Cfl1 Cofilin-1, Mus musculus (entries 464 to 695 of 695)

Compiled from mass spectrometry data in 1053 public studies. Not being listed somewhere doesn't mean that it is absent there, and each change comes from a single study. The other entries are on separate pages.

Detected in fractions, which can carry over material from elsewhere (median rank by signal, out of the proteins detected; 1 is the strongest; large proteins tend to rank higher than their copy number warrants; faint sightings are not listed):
- striatum synaptosomes, synaptosomes; #100 of 2500 (1 study)
- brain, synaptoneurosomes; #140 of 4300 (1 study)
- 4T1 cells, big extracellular vesicles; #52 of 620 (1 study)
- brain, mitochondria; #100 of 2400 (3 studies, 58 to 150)
- synaptosomes; #100 of 2300 (2 studies)
- cerebral cortex, synaptoneurosomes; #160 of 5500 (2 studies, 110 to 210)
- B16-F1 cells, extracellular vesicles; #87 of 1500 (1 study)
- dental epithelium, cytoplasm; #65 of 790 (1 study)
- cancer-associated fibroblasts, culture medium; #140 of 3400 (1 study)
- iKras PDAC cells, RNA-bound proteins (OOPS interface); #120 of 2200 (1 study)
- hippocampus, plaque penumbra 2; #52 of 440 (1 study)
- brain, mitochondrial-derived vesicles; #45 of 330 (1 study)
- brain, synaptosomes; #110 of 1800 (1 study)
- cerebellum, synaptic membranes; #150 of 3000 (1 study)
- primary neurons, culture medium; #59 of 450 (2 studies, 23 to 95)
- RAW264.7 cells, culture medium; #75 of 680 (1 study)
- spinal cord, insoluble fraction; #180 of 3800 (1 study)
- C2C12 cells, extracellular vesicles; #70 of 540 (1 study)
- 8661 pancreatic cancer cells, culture medium; #160 of 2600 (1 study)
- blood serum, VLDL; #98 of 960 (1 study)
- TKE2 cells, extracellular vesicles; #110 of 1200 (1 study)
- C2C12 myotubes, culture medium; #110 of 1200 (1 study)
- pancreas, soluble fraction; #200 of 4000 (1 study)
- Melan-A cells, extracellular vesicles; #93 of 830 (1 study)
- liver, extracellular matrix; #170 of 2800 (1 study)
- dermal fibroblasts, culture medium; #74 of 510 (3 studies, 27 to 110)
- striatum, synaptic membranes; #170 of 2700 (2 studies, 67 to 270)
- spleen macrophages, culture medium; #55 of 280 (1 study)
- SCLC cells, extracellular vesicles; #160 of 2300 (1 study)
- 67NR cells, extracellular vesicles; #76 of 510 (1 study)
- brain, myelin; #88 of 640 (5 studies, 55 to 360)
- MC3T3-E1 cells, matrix vesicles; #140 of 1600 (1 study)
- MIN6 cells, extracellular vesicles; #120 of 1100 (1 study)
- tail tendon, high salt/SDS extract; #130 of 1100 (1 study)
- blood plasma, extracellular vesicles; #150 of 1500 (3 studies, 75 to 300)
- kidney, nuclear extract; #320 of 7200 (1 study)
- early differentiated embryonic stem cells, chromatin; #250 of 4200 (1 study)
- embryonic stem cells, acid-extracted histones; #130 of 1200 (1 study)
- hippocampus, plaque penumbra 1; #75 of 360 (1 study)
- small intestinal epithelial cells, membranes; #320 of 6400 (1 study)
- GT1-7 cells, mitochondria; #240 of 3400 (1 study)
- Renca cells, extracellular vesicles; #120 of 840 (1 study)
- mesothelial cells, membranes; #330 of 6000 (1 study)
- embryonic stem cells, chromatin; #250 of 3500 (5 studies, 120 to 700)
- keratinocytes, culture medium; #80 of 330 (1 study)
- blood serum, LDL; #89 of 400 (1 study)
- Neuro-2a cells, insoluble fraction; #130 of 800 (1 study)
- MC3T3-E1 osteoblasts, extracellular vesicles; #120 of 650 (1 study)
- brain, peptide fraction (molecular weight cut-off filtrate); #120 of 630 (1 study)
- embryonic stem cells, nuclear extract; #280 of 3200 (2 studies, 84 to 480)
- bone marrow-derived macrophages, phagosomes; #230 of 2100 (1 study)
- striatum, synaptic mitochondria; #170 of 1000 (1 study)
- epiblast stem cells, chromatin; #330 of 4000 (1 study)
- embryonic stem cells, cell surface; #170 of 1000 (1 study)
- hippocampus, FACS-sorted mossy fiber synaptosomes; #260 of 2400 (1 study)
- J774 macrophages, light membranes; #300 of 3100 (1 study)
- retina outer nuclear layer, outer nuclear layer; #310 of 3200 (1 study)
- liver, post-nuclear supernatant; #340 of 3800 (1 study)
- pancreatic cancer cells, cell surface; #130 of 590 (1 study)
- tail tendon, soluble fraction; #290 of 2600 (1 study)
- retina photoreceptor segments, photoreceptor segments; #320 of 3000 (1 study)
- heart, decellularized extracellular matrix; #300 of 2600 (1 study)
- striatum, crude synaptosomes; #170 of 830 (1 study)
- brown adipose tissue, mitochondria; #400 of 4300 (1 study)
- cerebral cortex, synaptic membranes; #220 of 1100 (1 study)
- RAW264.7 osteoclast-like cells, extracellular vesicles; #170 of 610 (1 study)
- GT1-7 cells, light organelle pellet; #400 of 3500 (1 study)
- reprogrammed hepatocytes, culture medium; #280 of 1700 (1 study)
- liver, nuclear extract; #580 of 6500 (1 study)
- liver, membranes; #440 of 3500 (1 study)
- heart, mitochondria; #300 of 1600 (4 studies, 280 to 620)
- intestinal organoids, mitochondria; #390 of 2700 (1 study)
- splenic dendritic cells, plasma membrane; #290 of 1400 (1 study)
- liver, extracellular vesicles; #290 of 1400 (1 study)
- primary hepatocytes, culture medium; #430 of 2900 (1 study)
- prefrontal cortex, synaptic membranes; #470 of 3100 (1 study)
- splenic dendritic cells, intracellular compartment; #320 of 1500 (1 study)
- hippocampus, synaptic membranes; #470 of 2900 (1 study)
- heart, membranes; #530 of 3800 (2 studies, 510 to 560)
- B16-F10 cells, protein aggregates; #340 of 1400 (1 study)
- hippocampus, autophagic vesicles; #400 of 1800 (1 study)
- liver, cytoplasm; #780 of 6600 (1 study)
- lung, extracellular vesicles; #590 of 3600 (1 study)
- testis, 80S ribosomes; #370 of 1400 (1 study)
- skeletal muscle, cytosol; #390 of 1500 (1 study)
- spleen, integral membranes; #480 of 2200 (1 study)
- embryonic stem cells, mitotic chromosomes; #580 of 3100 (1 study)
- hepatic stellate cells, membranes; #640 of 3900 (1 study)
- primary hepatocytes, insoluble fraction; #500 of 2200 (1 study)
- brain, membranes; #650 of 3700 (4 studies, 37 to 1100)
- skeletal muscle, soluble fraction; #610 of 3100 (1 study)
- brain, nucleus; #610 of 3100 (1 study)
- embryonic fibroblasts, chromatin gradient fraction 4; #490 of 1900 (1 study)
- embryonic fibroblasts, chromatin gradient fraction 2; #490 of 1900 (1 study)
- liver, mitochondria; #640 of 2200 (1 study)
- pluripotent stem cells, chromatin; #1000 of 5600 (1 study)
- retina, membranes; #1000 of 4200 (1 study)
- gastrocnemius muscle, soluble fraction; #1200 of 4300 (1 study)
- heart left ventricle, soluble fraction; #1500 of 5500 (1 study)

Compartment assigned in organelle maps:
- actin cytoskeleton; kidney, liver, E14TG2a cells

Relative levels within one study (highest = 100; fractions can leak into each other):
- mesangial cells 100, glomerular endothelial cells 49, podocytes 38
- spleen 100, cerebellum 61, telencephalon 60, lung 41, down to skeletal muscle 30
- brain 100, liver 36, kidney 33
- thymus 100, spleen 96, lung 68, kidney 4
- 4-cell embryo 100, MII oocytes 89, late 2-cell embryo 88, late 1-cell embryo 87, down to blastocyst 47
- cultured microglia 100, microglia 94, BV-2 cells 46
- brain 100, liver 35, kidney 34
- bone marrow 100, spleen 99, brain 92, subcutaneous white adipose tissue 56, down to small intestine 17
- fractions of neural stem cells: cytosol 100, whole 50, nucleus 9
- fractions of 4T1 cells: blebbisomes 100, large extracellular vesicles 100, small extracellular vesicles 70, 2800 g pellet 59, down to motile vesicles 42

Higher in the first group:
- FOXO inhibitor vs none, both under mTOR inhibitor for 5 days, in single pre-implantation mouse embryos: 1.6-fold (n=4)
- Compound 27 Elovl1 inhibitor (7 days) vs vehicle, in membrane fraction of bone marrow cells from INR leukemic mice co-cultured with bone marrow endothelial cells: 6.6-fold (n=3)
- high-fat diet vs normal chow diet, in interscapular brown adipose tissue of mice: 1.4-fold (n=4)
- interferon gamma vs untreated, in cultured Kras-driven mouse cancer cells (PMXS vector control line): 1.3-fold (n=3)
- 8 weeks high-fat diet vs 8 weeks regular chow, in epididymal visceral white adipose tissue of mice: 1.8-fold (n=5)
- 4 weeks high-fat diet then 4 weeks chow vs 8 weeks regular chow, in epididymal visceral white adipose tissue of mice: 1.8-fold (n=5)
- heterozygous Chchd10 mutant knock-in vs wild type, in heart tissue of mice: 1.8-fold (n=4)
- AAV wild-type Rbm20 vs PBS, in wild-type mice, in hearts of mice: 1.3-fold (n=4)
- day 4 neutrophils vs day 0 progenitors, control cells, in neutrophils differentiated from mouse Hoxb8 cells for 4 days vs mouse Hoxb8 cell-derived progenitors, before differentiation: 1.9-fold (n=3)
- unilateral ureteral obstruction vs sham operation, in kidney of adult mice: 2.9-fold (n=5)
- Apc/Smad4 intestinal cancer cachexia vs wild-type littermates, females, in liver of C57BL/6N-background mice: 1.3-fold (n=2)
- Apc/Smad4 intestinal cancer cachexia vs wild-type littermates, males, in liver of C57BL/6N-background mice: 1.3-fold (n=2)
- SEKI melanoma xenograft cachexia vs tumour-free controls, females, in liver of BALB/c nude mice: 1.4-fold (n=2)
- MYC-driven hepatocellular carcinoma (MYC on) vs normal liver (MYC off), in liver of LAP-tTA/tetO-MYC mice: 6.2-fold (n=9)
- NRF1 knockout vs control, in liver of adult C57BL/6 mice: 2.2-fold (n=12)
- hepatocyte Tsc1 knockout with RagA GTP vs wild type, in livers of adult female mice after 24 h fasting: 1.6-fold (n=4)
- high-fat diet with ethanol in drinking water vs untreated, in peptidisc membrane protein library from liver of mice: quantified only in Liver HFD+ethanol (n=3)
- hepatocyte-specific Atg7 knockout vs control, in cytoplasmic fraction of livers from 3-month-old C57BL/6 mice: 2-fold
- hepatocyte Atg7 knockout with p62 S351A vs control, in cytoplasmic fraction of livers from 3-month-old C57BL/6 mice: 1.6-fold
- IgE and IL-33 vs untreated, in cultured primary mouse mast cells: 2.1-fold (n=4)
- IL-4 and IL-33 vs untreated, in cultured primary mouse mast cells: 2.5-fold (n=4)
- IgE, IL-4 and IL-33 vs untreated, in cultured primary mouse mast cells: 2.3-fold (n=4)
- monocytic MDSC vs TAM, in purified monocytic myeloid-derived suppressor cells differentiated ex vivo from bone marrow of C57BL/6 mice vs ex vivo differentiated bone marrow-derived myeloid cells of C57BL/6 mice cultured in B16F0-MCSF conditioned medium: 2.7-fold (n=3)
- valinomycin vs vehicle, in mouse NIH-3T3 fibroblasts: 1.6-fold (n=3)
- IFN-γ activation vs resting, in phagosomes isolated from RAW264.7 mouse macrophages: 4-fold (n=3)
- Pkp2 conditional knockout vs control, in right ventricle of mice: 2.6-fold (n=5)
- high-fat diet, L-NAME and chronic hypoxia vs standard chow diet, in right ventricle of adult mice: 1.5-fold (n=4)
- chronic hypoxia vs standard chow diet (normoxia), in right ventricle of adult mice: 1.6-fold (n=4)
- chronic hypoxia added to high-fat diet and L-NAME vs high-fat diet and L-NAME alone, in right ventricle of adult mice: 1.6-fold (n=5)
- corneal abrasion (18 h) vs basal, in Pax6+/+ mice, in tears of adult female mice: 4.7-fold (n=5)
- corneal abrasion (18 h) vs basal, in Pax6+/- mutant mice, in tears of adult female mice: 2.8-fold (n=5)
- corneal abrasion (18 h) vs basal, in Pax6+/- mutant mice, in tears of adult male mice: 8.9-fold (n=5)
- Pax6+/- mutant vs Pax6+/+ control, basal tears, in tears of adult female mice: 2.1-fold (n=5)
- NHWD870 (4 mg/kg, 3 weeks) vs untreated, in testis of six-week-old male C57 mice: 1.5-fold (n=3)
- MuRF1 overexpression vs empty vector control, in tibialis anterior muscle of adult C57BL/6 mice electroporated with plasmid: 1.6-fold (n=4)
- high-fat diet vs control diet, in visceral white adipose tissue of adult male C57BL/6 mice: 1.8-fold (n=6)

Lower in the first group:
- LPS + IL-4 stimulation vs naive, in primary B cells from mouse lymph nodes, activated in culture: 1.7-fold (n=3)
- mTOR inhibitor (5 days) vs normal E4.5, in single pre-implantation mouse embryos: 2.1-fold (n=4)
- Candida albicans infection (5 days) vs PBS injection, in flow-sorted bone marrow neutrophils of adult mice: 1.5-fold (n=3)
- insulin (10 nM, 6 h) vs untreated, in conditioned serum-free medium of differentiated C2C12 myotubes: 1.6-fold (n=5)
- CD3/CD28 activation for 24 h vs non-stimulated, empty vector, in primary CD4+ T cells from mice transduced with an empty vector: 1.7-fold (n=4)
- CD3/CD28 activation for 48 h vs non-stimulated, empty vector, in primary CD4+ T cells from mice transduced with an empty vector: 1.9-fold (n=4)
- CD3/CD28 stimulation for 48 h vs not stimulated, Foxk1 knockout, in CD8+ T cells from wild-type mice: 2-fold (n=4)
- APP transgenic vs wild type, both vehicle-treated, in cortical membrane fraction of female B6C3F1/J mice, reconstituted in peptidiscs: 1.5-fold (n=3)
- wild-type C. rodentium-attached cells (6 dpi) vs uninfected, in EpCAM+ colonic epithelial cells sorted from distal colon of C57BL/6 mice: 2-fold (n=3)
- CRM12 C. rodentium-attached cells (6 dpi) vs uninfected, in EpCAM+ colonic epithelial cells sorted from distal colon of C57BL/6 mice: 1.9-fold (n=3)
- Beng50 vs untreated, wild-type cells, in cultured mouse cells with wild-type ZNG1: 1.6-fold (n=4)
- CYLD-deficient vs wild-type, day 3 of reprogramming, in mouse embryonic fibroblasts and early iPSC colonies during reprogramming with Yamanaka factors: 2.1-fold (n=3)
- CYLD-deficient vs wild-type, day 4 of reprogramming, in mouse embryonic fibroblasts and early iPSC colonies during reprogramming with Yamanaka factors: 2.9-fold (n=3)
- RAPIDASH eluate vs sucrose cushion pellet, in ribosome-associated proteins enriched by RAPIDASH from mouse E14 embryonic stem cells vs ribosome-containing sucrose cushion pellet from mouse E14 embryonic stem cells: 2.3-fold (n=3)
- wild-type Citrobacter rodentium infection vs uninfected, in intestinal epithelial cells isolated from the colon of mice: 1.3-fold (n=2)
- differentiated enterocyte-like state (Wnt inhibition with IWP-2) vs crypt-like state (Wnt stimulation with CHIR99021), in mini-gut organoids grown from mouse Lgr5+ intestinal stem cells in Matrigel: 1.8-fold (n=3)
- differentiated enterocyte-like state (Wnt inhibition with IWP-2) vs crypt-like state (Wnt stimulation with CHIR99021), in culture medium of mini-gut organoids grown from mouse Lgr5+ intestinal stem cells: 1.7-fold (n=2)
- differentiated (Wnt inhibition, IWP-2) vs crypt-like (Wnt stimulation, CHIR99021), in mini-gut organoids grown in Matrigel from mouse Lgr5+ intestinal stem cells: 1.8-fold (n=3)
- 4 weeks vs 1 week of age, in kidney of C57BL/6J mice: 1.7-fold (n=10)
- DEN-induced tumor vs saline-treated liver, in mitochondria isolated from liver of adult C3H/HeJ mice: 2.1-fold (n=8)
- DEN-induced tumor vs nontumor tissue of DEN-treated mice, in mitochondria isolated from liver of adult C3H/HeJ mice: 1.5-fold (n=9)
- IMT vs vehicle, both on a chow diet, in ultrapure mitochondria isolated from liver of adult male C57BL/6N mice on a chow diet: 1.8-fold (n=3)
- p62 T352A knock-in vs p62 wild type, both with hepatocyte Atg7 knockout, in cytoplasmic fraction of livers from 3-month-old C57BL/6 mice: 1.5-fold
- 4F mini-oocytes (day 21) vs in vivo fully grown oocytes, in oocyte-like cells (mini-oocytes) induced in culture from mouse embryonic stem cells vs fully grown oocytes collected from ovaries of mice: 2.2-fold (n=3)
- 8F mini-oocytes (day 21) vs in vivo fully grown oocytes, in oocyte-like cells (mini-oocytes) induced in culture from mouse embryonic stem cells vs fully grown oocytes collected from ovaries of mice: 1.8-fold (n=3)
- 24 h activation with anti-CD3/CD28 vs resting, young mice, in naive CD4+ T cells purified from spleens of mice: 1.6-fold (n=3)
- activated (CD11a-positive) vs control (CD11a-negative) CD4+ T cells, in P2rx7 knockout mice, in flow-sorted splenic CD4+ T cells from Plasmodium chabaudi-infected mice at day 6 of infection: 1.6-fold (n=3)
- R6/2 vs non-carrier, both with astrocyte-targeted ZFP, in striatum of mice: 1.6-fold (n=3)

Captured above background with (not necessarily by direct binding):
- FLNc d18-21 pull-down vs FLNc d1-3 pull-down, in pull-downs with recombinant human FLNc domains from lysates of differentiated mouse C2 myotubes: 4.7-fold (n=5)
- CD6-Strep-tag pull-down vs untagged wild-type control, both treated 300 s with pervanadate, in Strep-Tactin pull-downs from long-term expanded primary CD4+ T cells of C57BL/6 mice: 2.6-fold (n=9)
- Morc3-3xFLAG pull-down vs untagged control pull-down, in anti-FLAG pull-downs from crosslinked chromatin of mouse embryonic stem cells: 3-fold (n=3)
- poly(A:U) vs poly(U), in nucleic acid affinity pull-downs from lysates of mouse RAW 264.7 macrophages: 2.3-fold (n=4)

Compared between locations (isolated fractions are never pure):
- MoVes vs large EVs, in extracellular vesicles from mouse 4T1 breast cancer cells: 2.6-fold lower (n=3)
- MDVs vs parental mitochondria, PINK1 wild-type, in Mus musculus brain: 2.5-fold higher (n=3)
- brain capillary fraction vs whole brain lysate, in Mus musculus: 7.6-fold lower (n=4)
- isolated brain endothelial cells vs full brain tissue, in Mus musculus: 2.8-fold lower (n=4)
- cerebellum vs hippocampus, males, in Mus musculus synaptic membranes: 2.1-fold higher (n=4)
- dorsal spinal cord vs dorsal root ganglia, in Mus musculus: 1.5-fold higher (n=6)
- kidney vs brain, in Mus musculus: 3-fold lower (n=2)
- kidney vs liver, ZT4, in Mus musculus nuclear extract: 1.6-fold higher (n=3)
- kidney vs liver, ZT7, in Mus musculus nuclear extract: 1.6-fold higher (n=3)
- abscess vs cortex, 4 days post infection, in Mus musculus: 3.6-fold higher (n=3)
- liver vs brain, in Mus musculus: 2.7-fold lower (n=2)
- liver vs brain, in Mus musculus: 2.9-fold lower (n=2)
- lung vs kidney, in Mus musculus: 14-fold higher (n=3)
- lung vs liver, ZT7, in Mus musculus nuclear extract: 7-fold higher (n=3)
- mesangial cells vs endothelial cells, in Mus musculus: 2-fold higher (n=5)
- nucleus vs whole cell input, in mouse neural stem cells: 4.9-fold lower (n=4)
- nucleus vs cytosol, in mouse neural stem cells: 9.7-fold lower (n=4)
- sorted mast cells vs total peritoneal exudate cells, in Mus musculus: 2.2-fold lower (n=6)
- epithelial cell-enriched fraction vs whole jejunum tissue, in Mus musculus: 1.5-fold lower (n=9)
- TIS vs parental cell lysate, in Mus musculus T-cell blasts: 15-fold higher (n=3)
- exosomes vs parental cell lysate, in Mus musculus T-cell blasts: 7.7-fold higher (n=3)
- TIS vs parental cell lysate, in Mus musculus T-cell blasts: 12-fold higher (n=3)
- exosomes vs parental cell lysate, in Mus musculus T-cell blasts: 5.5-fold higher (n=3)

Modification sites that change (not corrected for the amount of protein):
- S156 phosphorylation (P18760): human ULK1 re-expression vs vector control, both starved in HBSS, in ULK1/ULK2 double knockout mouse embryonic fibroblasts: 3.9-fold higher (n=5)
- S24 phosphorylation (P18760): dexamethasone vs untreated, both insulin-stimulated, in mouse 3T3-L1 adipocytes differentiated in culture: 1.5-fold higher (n=4)
- S24 phosphorylation (P18760): dexamethasone vs untreated, both unstimulated, in mouse 3T3-L1 adipocytes differentiated in culture: 1.8-fold higher (n=4)
- S24 phosphorylation (P18760): 4OHT induction of cRAF-ErT2 (2 h) vs non-induced, both with DMSO, in Erk1-knockout, Erk2-null mouse embryonic stem cells expressing analogue-sensitive Erk2 Q103A and inducible cRAF-ErT2: 6.3-fold higher (n=3)
- S24 phosphorylation (P18760): 1-NM-PP1 vs DMSO pretreatment, both with 4OHT induction, in Erk1-knockout, Erk2-null mouse embryonic stem cells expressing analogue-sensitive Erk2 Q103A and inducible cRAF-ErT2: 3.8-fold lower (n=3)
- S3 phosphorylation (P18760): BCNU and auranofin (2 h) vs untreated, both without insulin, in 3T3-L1 adipocytes differentiated in culture from fibroblasts: 1.8-fold higher (n=4)
- S3 phosphorylation (P18760): BCNU and auranofin (2 h) vs untreated, both stimulated with insulin, in 3T3-L1 adipocytes differentiated in culture from fibroblasts: 2.3-fold higher (n=4)
- S3 phosphorylation (P18760): JAK2 V617F vs wild-type JAK2, both untreated, in mouse Ba/F3 pro-B cells expressing JAK2: 1.5-fold lower (n=4)
- S3 phosphorylation (P18760): Ybx1 shRNA knockdown vs non-targeting shRNA, in mouse Ba/F3 pro-B cells expressing JAK2 V617F: 1.5-fold higher (n=4)
- S3 phosphorylation (P18760): TCR stimulation (15 s) vs unstimulated, in short-term expanded primary CD4+ T cells from mouse lymph nodes and spleen: 3.2-fold lower (n=3)
- S3 phosphorylation (P18760): TCR stimulation (120 s) vs unstimulated, in short-term expanded primary CD4+ T cells from mouse lymph nodes and spleen: 2.1-fold lower (n=3)
- S3 phosphorylation (P18760): HBSS starvation (1 h) vs fed DMEM, in ULK1-re-expressing cells, in ULK1/ULK2 double knockout mouse embryonic fibroblasts: 2-fold lower (n=5)
- S3 phosphorylation (P18760): etoposide (0.5 µM, 4 h) vs untreated, in mouse embryonic stem cells grown in SILAC medium: 2-fold higher (n=2)
- S3 phosphorylation (P18760): ErbB2 knock-in with ERRα knockout vs wild type, in hearts of 15-week-old male FVB mice: 2.2-fold higher (n=5)
- S3 phosphorylation (P18760): long-acting glucagon analogue vs vehicle, chow diet, in liver of mice: 2.9-fold lower (n=4)
- S41 phosphorylation (P18760): 32 °C vs 37 °C, both in 350 mOsm/l medium, in quiescent primary lung fibroblasts from mice, grown to confluence in culture: 1.8-fold lower (n=2)
- S41 phosphorylation (P18760): Fgfr2 lacking exon 18 overexpression vs GFP, in mouse NMuMG mammary epithelial cells stably expressing the indicated construct: 1.8-fold higher (n=4)
- T25 phosphorylation (P18760): JAK2 V617F vs wild-type JAK2, both untreated, in mouse Ba/F3 pro-B cells expressing JAK2: 2.7-fold lower (n=4)
- T25 phosphorylation (P18760): EPO vs untreated, wild-type JAK2, in mouse Ba/F3 pro-B cells expressing JAK2: 1.9-fold lower (n=4)
- T25 phosphorylation (P18760): Ybx1 shRNA knockdown vs non-targeting shRNA, in mouse Ba/F3 pro-B cells expressing JAK2 V617F: 1.7-fold lower (n=4)
- T25 phosphorylation (P18760): 32 °C vs 37 °C, both in 350 mOsm/l medium, in quiescent primary lung fibroblasts from mice, grown to confluence in culture: 2.1-fold lower (n=2)
- Y140 phosphorylation (P18760): N4 peptide-MHC-I tetramer (600 s) vs unstimulated, in short-term expanded OT-I CD8+ T cells from mouse lymph nodes and spleens, cultured with anti-CD3/anti-CD28 and IL-2: 2.1-fold lower (n=3)
- Y140 phosphorylation (P18760): pilocarpine-induced status epilepticus vs mock treatment, both 4 h after, diazepam given to both, in hippocampus of adult male C57BL/6N mice: 1.4-fold higher (n=4)
- Y140 phosphorylation (P18760): full-length Fgfr2 overexpression vs GFP, in mouse NMuMG mammary epithelial cells stably expressing the indicated construct: 2.6-fold higher (n=4)
- Y140 phosphorylation (P18760): Fgfr2 lacking exon 18 overexpression vs GFP, in mouse NMuMG mammary epithelial cells stably expressing the indicated construct: 7.2-fold higher (n=4)
- Y140 phosphorylation (P18760): Fgfr2 lacking exon 18 vs full-length Fgfr2, in mouse NMuMG mammary epithelial cells stably expressing the indicated construct: 2.7-fold higher (n=4)
- Y140 phosphorylation (P18760): Fgfr2 lacking exon 18 fused to Bicc1 vs full-length Fgfr2 fused to Bicc1, in mouse NMuMG mammary epithelial cells stably expressing the indicated construct: 2-fold higher (n=3)
- Y82 phosphotyrosine (P18760): Fgfr2 lacking exon 18 vs full-length Fgfr2, in mouse NMuMG mammary epithelial cells stably expressing the indicated construct: 1.6-fold higher (n=3)
- Y85 phosphotyrosine (P18760): Fgfr2 lacking exon 18 vs full-length Fgfr2, in mouse NMuMG mammary epithelial cells stably expressing the indicated construct: 1.7-fold lower (n=3)
- Y89 phosphotyrosine (P18760): Fgfr2 lacking exon 18 vs full-length Fgfr2, in mouse NMuMG mammary epithelial cells stably expressing the indicated construct: 1.6-fold lower (n=3)